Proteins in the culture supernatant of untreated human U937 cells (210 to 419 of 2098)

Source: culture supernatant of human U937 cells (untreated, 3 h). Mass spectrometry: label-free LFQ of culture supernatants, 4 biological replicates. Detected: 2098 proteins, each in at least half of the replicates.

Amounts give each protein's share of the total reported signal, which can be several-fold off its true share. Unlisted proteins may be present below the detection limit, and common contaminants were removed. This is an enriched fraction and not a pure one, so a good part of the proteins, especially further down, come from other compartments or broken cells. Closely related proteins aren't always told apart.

gene_name,description,share (%),detected_in,usual_location
XRCC6,X-ray repair cross-complementing protein 6,0.097,4/4,nucleus and chromosome
SUMO2,Small ubiquitin-related modifier 2,0.097,4/4,nucleus and pml body
PPA1,Inorganic pyrophosphatase,0.096,4/4,cytoplasm
IPO5,Importin-5,0.096,4/4,cytoplasm and nucleus
RPS21,Small ribosomal subunit protein eS21,0.096,4/4,cytoplasm and cytosol
PRKDC,DNA-dependent protein kinase catalytic subunit,0.094,4/4,nucleus and nucleolus
RCC2,Protein RCC2,0.094,4/4,nucleus and nucleolus
CSE1L,Exportin-2,0.094,4/4,cytoplasm and nucleus
RPL29,Large ribosomal subunit protein eL29,0.093,4/4,cytoplasm
PSMA7,Proteasome subunit alpha type-7,0.093,4/4,cytoplasm and nucleus
UBE2V2,Ubiquitin-conjugating enzyme E2 variant 2,0.093,4/4,
NHERF1,Na(+)/H(+) exchange regulatory cofactor NHE-RF1,0.092,4/4,cytoplasm and apical cell membrane
GMFG,Glia maturation factor gamma,0.092,4/4,
RPL12,Large ribosomal subunit protein uL11,0.092,4/4,cytoplasm
QSOX1,Sulfhydryl oxidase 1,0.092,4/4,Golgi and secreted
ELANE,Neutrophil elastase,0.091,4/4,cytoplasmic vesicle and phagosome
RPS9,Small ribosomal subunit protein uS4,0.091,4/4,cytoplasm and nucleus
HMGB1/HMGB1P1,High mobility group protein B1,0.09,4/4,nucleus and chromosome
VARS1,Valine--tRNA ligase,0.089,4/4,
EZR,Ezrin,0.089,4/4,apical cell membrane and cell projection
CES1,Liver carboxylesterase 1,0.089,4/4,endoplasmic reticulum and cytoplasm
RPL11,Large ribosomal subunit protein uL5,0.089,4/4,nucleus and nucleolus
RPL14,Large ribosomal subunit protein eL14,0.088,4/4,cytoplasm
FDPS,Farnesyl pyrophosphate synthase,0.088,4/4,cytoplasm
MAPRE1,Microtubule-associated protein RP/EB family member 1,0.088,4/4,cytoplasm and cytoskeleton
APEX1,DNA repair nuclease/redox regulator APEX1,0.088,4/4,nucleus and nucleolus
RPS11,Small ribosomal subunit protein uS17,0.088,4/4,cytoplasm and nucleus
FAH,Fumarylacetoacetase,0.088,4/4,
RBBP7,Histone-binding protein RBBP7,0.087,4/4,nucleus
EFHD2,EF-hand domain-containing protein D2,0.086,4/4,membrane raft
TARS1,"Threonine--tRNA ligase 1, cytoplasmic",0.086,4/4,cytoplasm
SOD1,Superoxide dismutase [Cu-Zn],0.085,4/4,cytoplasm and nucleus
PDIA4,Protein disulfide-isomerase A4,0.085,4/4,endoplasmic reticulum and melanosome
PGM1,Phosphoglucomutase-1,0.084,4/4,cytoplasm
MIF,Macrophage migration inhibitory factor,0.084,4/4,secreted and cytoplasm
EIF5A/EIF5AL1,Eukaryotic translation initiation factor 5A-1,0.084,4/4,cytoplasm and nucleus
ILF3,Interleukin enhancer-binding factor 3,0.083,4/4,nucleus and nucleolus
AARS1,"Alanine--tRNA ligase, cytoplasmic",0.083,4/4,cytoplasm and nucleus
RPS6,Small ribosomal subunit protein eS6,0.083,4/4,cytoplasm and nucleus
EIF3J,Eukaryotic translation initiation factor 3 subunit J,0.081,4/4,cytoplasm
FLNB,Filamin-B,0.081,4/4,cytoplasm and cell cortex
IMPDH2,Inosine-5'-monophosphate dehydrogenase 2,0.081,4/4,cytoplasm and nucleus
DPYSL2,Dihydropyrimidinase-related protein 2,0.081,4/4,cytoplasm and cytosol
CLEC11A,C-type lectin domain family 11 member A,0.081,4/4,cytoplasm and secreted
RPL17,Large ribosomal subunit protein uL22,0.08,4/4,cytoplasm
DBI,Acyl-CoA-binding protein,0.08,4/4,endoplasmic reticulum and Golgi
NSFL1C,NSFL1 cofactor p47,0.079,4/4,nucleus and Golgi
HNRNPA3,Heterogeneous nuclear ribonucleoprotein A3,0.079,4/4,nucleus
XRCC5,X-ray repair cross-complementing protein 5,0.079,4/4,nucleus and nucleolus
EIF2S1,Eukaryotic translation initiation factor 2 subunit 1,0.078,4/4,cytoplasm and stress granule
ARPC4,Actin-related protein 2/3 complex subunit 4,0.077,4/4,cytoplasm and cytoskeleton
RAC1,Ras-related C3 botulinum toxin substrate 1,0.077,4/4,cell membrane and melanosome
RPL22,Large ribosomal subunit protein eL22,0.076,4/4,cytoplasm
ARPC5,Actin-related protein 2/3 complex subunit 5,0.076,4/4,cytoplasm and cytoskeleton
LTA4H,Leukotriene A-4 hydrolase,0.075,4/4,cytoplasm
HSPA4,Heat shock 70 kDa protein 4,0.075,4/4,cytoplasm
RPL3,Large ribosomal subunit protein uL3,0.075,4/4,nucleus and nucleolus
RPL18A,Large ribosomal subunit protein eL20,0.075,4/4,cytoplasm
ADH5,Alcohol dehydrogenase class-3,0.074,4/4,cytoplasm
H1-5,Histone H1.5,0.074,4/4,nucleus and chromosome
RPS5,Small ribosomal subunit protein uS7,0.074,4/4,cytoplasm and nucleus
RPL32,Large ribosomal subunit protein eL32,0.073,4/4,cytoplasm
PDCD5,Programmed cell death protein 5,0.073,4/4,
PSAT1,Phosphoserine aminotransferase,0.073,4/4,
H3-3A,Histone H3.3,0.073,4/4,nucleus and chromosome
RUVBL2,RuvB-like 2,0.072,4/4,nucleus and nucleoplasm
PPP2R1A,Serine/threonine-protein phosphatase 2A 65 kDa regulatory subunit A alpha isoform,0.072,4/4,cytoplasm and nucleus
RPS16,Small ribosomal subunit protein uS9,0.072,4/4,cytoplasm and nucleus
DDX39B,Spliceosome RNA helicase DDX39B,0.072,4/4,nucleus and cytoplasm
SRPK1,SRSF protein kinase 1,0.072,4/4,cytoplasm and nucleus
TRIM28,Transcription intermediary factor 1-beta,0.072,4/4,nucleus
RPL26,Large ribosomal subunit protein uL24,0.071,4/4,cytoplasm
USP14,Ubiquitin carboxyl-terminal hydrolase 14,0.07,4/4,cytoplasm and cell membrane
TWF2,Twinfilin-2,0.07,4/4,cytoplasm and cytoskeleton
COTL1,Coactosin-like protein,0.07,4/4,cytoplasm and cytoskeleton
HPRT1,Hypoxanthine-guanine phosphoribosyltransferase,0.069,4/4,cytoplasm
G6PD,Glucose-6-phosphate 1-dehydrogenase,0.069,4/4,cytoplasm and cytosol
TPSAB1/TPSB2,Tryptase alpha/beta-1,0.069,4/4,secreted
MCM4,DNA replication licensing factor MCM4,0.069,4/4,nucleus and chromosome
PSMC2,26S proteasome regulatory subunit 7,0.067,4/4,cytoplasm
HMBS,Porphobilinogen deaminase,0.067,4/4,cytoplasm and cytosol
SYNCRIP,Heterogeneous nuclear ribonucleoprotein Q,0.067,4/4,cytoplasm and microsome
RPL13,Large ribosomal subunit protein eL13,0.067,4/4,cytoplasm
CDC37,Hsp90 co-chaperone Cdc37,0.066,4/4,cytoplasm
HNRNPL,Heterogeneous nuclear ribonucleoprotein L,0.066,4/4,nucleus and nucleoplasm
RHOA,Transforming protein RhoA,0.066,4/4,cell membrane and cytoplasm
RPS28,Small ribosomal subunit protein eS28,0.066,4/4,cytoplasm and cytosol
S100A4,Protein S100-A4,0.066,4/4,secreted and nucleus
RPS15,Small ribosomal subunit protein uS19,0.065,4/4,cytoplasm
MCM2,DNA replication licensing factor MCM2,0.065,4/4,nucleus and chromosome
NUCB2,Nucleobindin-2,0.064,4/4,Golgi and membrane
EIF4B,Eukaryotic translation initiation factor 4B,0.064,4/4,
TXNL1,Thioredoxin-like protein 1,0.063,4/4,cytoplasm and nucleus
ZYX,Zyxin,0.063,4/4,cytoplasm and cytoskeleton
STRAP,Serine-threonine kinase receptor-associated protein,0.063,4/4,cytoplasm and nucleus
SFPQ,"Splicing factor, proline- and glutamine-rich",0.063,4/4,nucleus and cytoplasm
RPS20,Small ribosomal subunit protein uS10,0.062,4/4,cytoplasm
EIF2S2,Eukaryotic translation initiation factor 2 subunit 2,0.062,4/4,cytoplasm and cytosol
SAE1,SUMO-activating enzyme subunit 1,0.062,4/4,nucleus
SUGT1,Protein SGT1 homolog,0.062,4/4,cytoplasm and nucleus
RPL30,Large ribosomal subunit protein eL30,0.062,4/4,cytoplasm
EEF1B2,Elongation factor 1-beta,0.061,4/4,
MCM3,DNA replication licensing factor MCM3,0.061,4/4,nucleus and chromosome
PSMA2,Proteasome subunit alpha type-2,0.061,4/4,cytoplasm and nucleus
RANBP1,Ran-specific GTPase-activating protein,0.061,4/4,
GLOD4,Glyoxalase domain-containing protein 4,0.061,4/4,mitochondrion
EIF3B,Eukaryotic translation initiation factor 3 subunit B,0.061,4/4,cytoplasm and stress granule
ERH,Enhancer of rudimentary homolog,0.06,4/4,nucleus
TACC3,Transforming acidic coiled-coil-containing protein 3,0.06,4/4,cytoplasm and cytoskeleton
RPS25,Small ribosomal subunit protein eS25,0.06,4/4,cytoplasm
UBE2N/UBE2NL,Ubiquitin-conjugating enzyme E2 N,0.06,4/4,nucleus and cytoplasm
KARS1,Lysine--tRNA ligase,0.059,4/4,cytoplasm and cytosol
RNPEP,Aminopeptidase B,0.059,4/4,secreted
ANP32B,Acidic leucine-rich nuclear phosphoprotein 32 family member B,0.058,4/4,nucleus and cytoplasm
PCMT1,Protein-L-isoaspartate(D-aspartate) O-methyltransferase,0.058,4/4,cytoplasm and cytosol
PTPN6,Tyrosine-protein phosphatase non-receptor type 6,0.058,4/4,cytoplasm and nucleus
SERPINB2,Plasminogen activator inhibitor 2,0.057,4/4,cytoplasm and secreted
PAFAH1B3,Platelet-activating factor acetylhydrolase IB subunit alpha1,0.057,4/4,cytoplasm
PSME2,Proteasome activator complex subunit 2,0.057,4/4,
PSMA6,Proteasome subunit alpha type-6,0.057,4/4,cytoplasm and nucleus
HNRNPR,Heterogeneous nuclear ribonucleoprotein R,0.057,4/4,nucleus and microsome
RPL35,Large ribosomal subunit protein uL29,0.056,4/4,cytoplasm
MAP4,Microtubule-associated protein 4,0.056,4/4,cytoplasm and cytoskeleton
NACA,"Nascent polypeptide-associated complex subunit alpha, muscle-specific form",0.056,4/4,cytoplasm and nucleus
NAPRT,Nicotinate phosphoribosyltransferase,0.056,4/4,cytoplasm and cytosol
MCM7,DNA replication licensing factor MCM7,0.056,4/4,nucleus and chromosome
RBBP4,Histone-binding protein RBBP4,0.056,4/4,nucleus and chromosome
HMGB2,High mobility group protein B2,0.056,4/4,nucleus and chromosome
ST13/ST13P4,Hsc70-interacting protein,0.056,4/4,cytoplasm
PFAS,Phosphoribosylformylglycinamidine synthase,0.056,4/4,cytoplasm
TMSB10,Thymosin beta-10,0.055,2/4,cytoplasm and cytoskeleton
HAT1,Histone acetyltransferase type B catalytic subunit,0.055,4/4,nucleus and mitochondrion
SRSF1,Serine/arginine-rich splicing factor 1,0.055,4/4,cytoplasm and nucleus
PSMD11,26S proteasome non-ATPase regulatory subunit 11,0.055,4/4,nucleus and cytoplasm
SH3BGRL,Adapter SH3BGRL,0.055,4/4,cytoplasm and cytosol
GRB2,Growth factor receptor-bound protein 2,0.055,4/4,nucleus and cytoplasm
DHX9,ATP-dependent RNA helicase A,0.054,4/4,nucleus and nucleoplasm
RPS17,Small ribosomal subunit protein eS17,0.054,4/4,cytoplasm and nucleus
RPL18,Large ribosomal subunit protein eL18,0.054,4/4,cytoplasm and cytosol
CST7,Cystatin-F,0.054,4/4,secreted and cytoplasm
HNRNPH1,Heterogeneous nuclear ribonucleoprotein H,0.053,4/4,nucleus and nucleoplasm
EIF3A,Eukaryotic translation initiation factor 3 subunit A,0.052,4/4,cytoplasm
KHSRP,Far upstream element-binding protein 2,0.05,4/4,nucleus and cytoplasm
NONO,Non-POU domain-containing octamer-binding protein,0.05,4/4,nucleus and nucleolus
PARP1,Poly [ADP-ribose] polymerase 1,0.049,4/4,chromosome and nucleus
ANXA5,Annexin A5,0.049,4/4,
NIT2,Omega-amidase NIT2,0.049,4/4,cytoplasm
UBA2,SUMO-activating enzyme subunit 2,0.049,4/4,cytoplasm and nucleus
LAP3,Cytosol aminopeptidase,0.049,4/4,cytoplasm
PLIN3,Perilipin-3,0.048,4/4,lipid droplet and endosome membrane
DYNC1H1,Cytoplasmic dynein 1 heavy chain 1,0.048,4/4,cytoplasm and cytoskeleton
AHSA1,Activator of 90 kDa heat shock protein ATPase homolog 1,0.048,4/4,cytoplasm and cytosol
EIF5B,Eukaryotic translation initiation factor 5B,0.048,4/4,cytoplasm
RPL31,Large ribosomal subunit protein eL31,0.047,4/4,cytoplasm
GBE1,"1,4-alpha-glucan-branching enzyme",0.047,4/4,
RPL10/RPL10L,Large ribosomal subunit protein uL16,0.047,4/4,cytoplasm
SRM,Spermidine synthase,0.047,4/4,
ADSS2,Adenylosuccinate synthetase isozyme 2,0.047,4/4,cytoplasm and mitochondrion
RPS27,Small ribosomal subunit protein eS27,0.046,4/4,cytoplasm and nucleus
PRKCSH,Glucosidase 2 subunit beta,0.046,4/4,endoplasmic reticulum
FH,"Fumarate hydratase, mitochondrial",0.046,4/4,mitochondrion and cytoplasm
RPL19,Large ribosomal subunit protein eL19,0.046,4/4,cytoplasm
RARS1,"Arginine--tRNA ligase, cytoplasmic",0.046,4/4,cytoplasm and cytosol
HUWE1,E3 ubiquitin-protein ligase HUWE1,0.046,4/4,cytoplasm and nucleus
PSMA4,Proteasome subunit alpha type-4,0.046,4/4,cytoplasm and nucleus
FKBP1A,Peptidyl-prolyl cis-trans isomerase FKBP1A,0.045,4/4,cytoplasm and cytosol
CAND1,Cullin-associated NEDD8-dissociated protein 1,0.045,4/4,cytoplasm and nucleus
GMPS,GMP synthase [glutamine-hydrolyzing],0.045,4/4,cytoplasm and cytosol
PTBP1,Polypyrimidine tract-binding protein 1,0.045,4/4,nucleus
PFDN2,Prefoldin subunit 2,0.045,4/4,nucleus and cytoplasm
CYRIB,CYFIP-related Rac1 interactor B,0.044,4/4,membrane and mitochondrion
MYL12B/MYL12A/MYL9,Myosin regulatory light chain 12B,0.044,4/4,
EIF4H,Eukaryotic translation initiation factor 4H,0.044,4/4,cytoplasm and perinuclear region
MTAP,S-methyl-5'-thioadenosine phosphorylase,0.044,4/4,cytoplasm and nucleus
EIF6,Eukaryotic translation initiation factor 6,0.044,4/4,cytoplasm and nucleus
RPL28,Large ribosomal subunit protein eL28,0.044,4/4,cytoplasm
CSK,Tyrosine-protein kinase CSK,0.044,4/4,cytoplasm and cell membrane
PRPS1,Ribose-phosphate pyrophosphokinase 1,0.043,4/4,
DPP3,Dipeptidyl peptidase 3,0.043,4/4,cytoplasm and cytosol
PSMA3,Proteasome subunit alpha type-3,0.043,4/4,cytoplasm and nucleus
MCM5,DNA replication licensing factor MCM5,0.043,4/4,nucleus and chromosome
ALDH9A1,4-trimethylaminobutyraldehyde dehydrogenase,0.043,4/4,cytoplasm and cytosol
RPL15,Large ribosomal subunit protein eL15,0.043,4/4,cytoplasm
PPIL1,Peptidyl-prolyl cis-trans isomerase-like 1,0.042,4/4,nucleus
PEPD,Xaa-Pro dipeptidase,0.042,4/4,
GLUL,Glutamine synthetase,0.042,4/4,cytoplasm and cytosol
SUPT16H,FACT complex subunit SPT16,0.042,4/4,nucleus and chromosome
LASP1,LIM and SH3 domain protein 1,0.042,4/4,cytoplasm and cell cortex
CLTA,Clathrin light chain A,0.042,4/4,cytoplasmic vesicle membrane and membrane
CBX3,Chromobox protein homolog 3,0.042,4/4,nucleus
PFKL,"ATP-dependent 6-phosphofructokinase, liver type",0.042,4/4,cytoplasm
PSMA1,Proteasome subunit alpha type-1,0.042,4/4,cytoplasm and nucleus
MAT2A,S-adenosylmethionine synthase isoform type-2,0.042,4/4,
RAD23B,UV excision repair protein RAD23 homolog B,0.041,4/4,nucleus and cytoplasm
UGP2,UTP--glucose-1-phosphate uridylyltransferase,0.041,4/4,cytoplasm
NPEPPS,Puromycin-sensitive aminopeptidase,0.041,4/4,cytoplasm and cytosol
SRSF2,Serine/arginine-rich splicing factor 2,0.041,4/4,nucleus and nucleoplasm
CSDE1,Cold shock domain-containing protein E1,0.041,4/4,cytoplasm and stress granule
HCLS1,Hematopoietic lineage cell-specific protein,0.041,4/4,membrane and cytoplasm
NARS1,"Asparagine--tRNA ligase, cytoplasmic",0.041,4/4,cytoplasm
ASS1,Argininosuccinate synthase,0.041,4/4,cytoplasm and cytosol
G3BP1,Ras GTPase-activating protein-binding protein 1,0.041,4/4,cytoplasm and cytosol
EIF1AX/EIF1AY,"Eukaryotic translation initiation factor 1A, X-chromosomal",0.041,4/4,cytoplasm
GLRX3,Glutaredoxin-3,0.041,4/4,cytoplasm and cytosol
EIF3C/EIF3CL,Eukaryotic translation initiation factor 3 subunit C,0.04,4/4,cytoplasm
PSMA5,Proteasome subunit alpha type-5,0.04,4/4,cytoplasm and nucleus
RPL13A,Large ribosomal subunit protein uL13,0.04,4/4,cytoplasm
PDIA6,Protein disulfide-isomerase A6,0.04,4/4,endoplasmic reticulum and cell membrane
EIF3I,Eukaryotic translation initiation factor 3 subunit I,0.04,4/4,cytoplasm
GSR,"Glutathione reductase, mitochondrial",0.04,4/4,mitochondrion and cytoplasm